**SCO4881, Polysaccharide biosynthesis related protein, Streptomyces coelicolor**

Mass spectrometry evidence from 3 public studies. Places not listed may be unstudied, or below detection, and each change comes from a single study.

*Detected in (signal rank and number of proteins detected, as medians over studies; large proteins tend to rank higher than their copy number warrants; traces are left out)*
- cultured cells [rank 150 of 1900 (2 studies, 130 to 160)]

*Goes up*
- mycelium of Streptomyces coelicolor M145 from batch fermentations; 41 h vs 29 h after inoculation (after vs before phosphate depletion): quantified only in M145 41 h (n=3)
- mycelium of Streptomyces coelicolor M1152 from batch fermentations; 65 h vs 33 h after inoculation (after vs before phosphate depletion): quantified only in M1152 65 h (n=3)

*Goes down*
- Streptomyces coelicolor colonies grown on SFM agar; strain 2H1I vs wild type: 16-fold (n=3)
- Streptomyces coelicolor colonies grown on SFM agar; strain 8H1B vs wild type: 1.5-fold (n=3)
- Streptomyces coelicolor colonies grown on SFM agar; strain 9H1B vs wild type: 1.6-fold (n=3)